**NCU08110 (Vacuolar transporter chaperone 4) in Neurospora crassa**

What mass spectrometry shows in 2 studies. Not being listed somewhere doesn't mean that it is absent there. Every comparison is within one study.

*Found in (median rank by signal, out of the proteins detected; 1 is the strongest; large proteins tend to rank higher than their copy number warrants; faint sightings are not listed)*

* conidia [rank 1400 of 3600 (1 study)]
* cultured cells [rank 1600 of 3600 (1 study)]
* mycelium [rank 1800 of 3600 (1 study)]